Title: Plastin-1 (PLS1), Bos taurus [A6H742]

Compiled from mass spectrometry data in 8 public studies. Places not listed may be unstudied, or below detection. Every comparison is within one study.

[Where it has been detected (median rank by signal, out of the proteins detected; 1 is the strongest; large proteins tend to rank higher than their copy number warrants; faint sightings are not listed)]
- kidney [#460 of 5200 (1 study)]
- oocytes [#220 of 840 (1 study)]
- blastocyst [#430 of 2200 (2 studies, 150 to 700)]
- MDBK cells [#1500 of 3100 (1 study)]
- MDBK cells (Bos taurus with Caprine alphaherpesvirus 1) [#1600 of 3100 (1 study)]

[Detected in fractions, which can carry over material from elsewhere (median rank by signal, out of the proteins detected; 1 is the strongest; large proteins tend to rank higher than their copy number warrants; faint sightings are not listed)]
- uterine fluid, extracellular vesicles [#310 of 2100 (1 study)]

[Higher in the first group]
- pools of 4 in vivo-developed embryos from Holstein donor cows; blastocyst vs 8-12 cell stage: 8.5x (n=4)
- small extracellular vesicles isolated by ultracentrifugation from foetal bovine serum; heat inactivation after EV depletion vs no heat inactivation: 4x (n=3)